Title: Ozone versus air: lung metabolites in antibiotic-treated mice (Mus musculus, negative ion mode)

Male C57BL/6J mice drank water containing ampicillin, neomycin, metronidazole and vancomycin for two weeks, which depletes the gut microbiota. They then breathed 2 ppm ozone or ambient air for three hours. Lungs were collected 24 hours later and profiled by negative-mode LC-MS/MS.

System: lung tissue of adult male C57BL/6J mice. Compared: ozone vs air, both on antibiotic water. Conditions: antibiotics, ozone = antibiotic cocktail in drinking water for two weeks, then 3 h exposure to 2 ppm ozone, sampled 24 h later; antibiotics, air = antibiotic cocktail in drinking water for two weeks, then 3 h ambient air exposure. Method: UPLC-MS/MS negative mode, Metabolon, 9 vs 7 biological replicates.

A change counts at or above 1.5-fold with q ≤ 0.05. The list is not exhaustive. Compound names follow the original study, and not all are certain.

Of 198 compounds compared, 5 were higher and 11 lower in “antibiotics, ozone” than in “antibiotics, air”.

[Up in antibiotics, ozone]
  MG 20:2: 2.8x, 7/7 agree
  MG 18:2: 2.6x, 9/9 agree
  MG 18:1: 1.9x, 9/9 agree
  MG 20:4: 1.6x, 8/9 agree
  LPG 18:1 (tentative): 1.5x, 9/9 agree

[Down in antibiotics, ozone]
  2'-UMP (tentative): 7x, 9/9 agree
  3'-GMP: 4.8x, 9/9 agree
  Hypoxanthine: 4.5x, 9/9 agree
  3'-AMP: 3.7x, 9/9 agree
  3'-UMP: 2.7x, 9/9 agree
  N2-Methylguanosine: 2.5x, 7/7 agree
  2-Hydroxy-3-methylvaleric acid: 2.3x, 9/9 agree
  Ergothioneine: 1.7x, 8/9 agree
  Guanosine: 1.6x, 9/9 agree
  N-Palmitoyltaurine: 1.5x, 8/9 agree
  Uridine: 1.5x, 9/9 agree

Monoacylglycerols such as MG 20:2, MG 18:2 and MG 18:1 are higher after ozone. Hypoxanthine and the ribonucleotides 2'-UMP, 3'-GMP, 3'-AMP and 3'-UMP are lower. Ergothioneine, a diet-derived antioxidant, also falls modestly.